**Hacd1 (Very-long-chain (3R)-3-hydroxyacyl-CoA dehydratase 1) in Mus musculus**

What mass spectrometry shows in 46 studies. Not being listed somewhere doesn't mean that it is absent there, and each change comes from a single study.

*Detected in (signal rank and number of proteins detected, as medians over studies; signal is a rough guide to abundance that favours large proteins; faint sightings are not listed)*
• muscle-tendon junction  no. 500 of 3400 (1 study)
• skeletal muscle fibers  no. 460 of 1700 (2 studies, 270 to 640)
• quadriceps muscle  no. 640 of 3100 (3 studies, 460 to 1100)
• cardiomyocytes  no. 980 of 5500 (1 study)
• skeletal muscle  no. 820 of 3200 (11 studies, middle half 510 to 1200)
• gastrocnemius muscle  no. 890 of 3400 (5 studies, 420 to 1300)
• tendon  no. 970 of 3600 (1 study)
• tibialis anterior muscle  no. 720 of 2000 (1 study)
• soleus muscle  no. 1400 of 4900 (4 studies, 1100 to 3100)
• triceps brachii muscle  no. 1100 of 2000 (1 study)
• heart  no. 1900 of 4700 (13 studies, middle half 1600 to 2200)
• rectus femoris muscle  no. 1500 of 2700 (1 study)
• left ventricle  no. 2300 of 4800 (3 studies, 2300 to 2500)
• heart infarct border zone  no. 1900 of 2900 (1 study)
• right ventricle  no. 2500 of 4800 (2 studies, 2300 to 2700)
• muscle  no. 2300 of 3500 (3 studies, 430 to 2400)
• heart left ventricle  no. 3100 of 5100 (1 study)

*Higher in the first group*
• triceps muscle of mice; exercise training vs sedentary: 1.6x (n=5)

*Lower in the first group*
• biceps femoris muscle of young mice; voluntary wheel running vs sedentary, female mice at ZT4: 1.5x (n=3)
• gastrocnemius muscle of adult male mice; COX10 knockout vs wild type: 1.7x (n=3)
• hearts of mice; AAV wild-type Rbm20 vs PBS, in wild-type mice: 1.6x (n=4)
• hearts of mice; Rbm20-R636Q homozygous (DCM) vs wild type, both given PBS: 1.5x (n=4)
• hearts of adult C57BL/6J mice; Alpk3 W1538X mutant (control AAV9) vs wild type: 1.7x (n=5)
• left ventricle of male C57BL/6J mice; old (20 months) vs young (3 months): 1.5x (n=5)
• right ventricle of mice; Pkp2 conditional knockout vs control: 1.3x (n=5)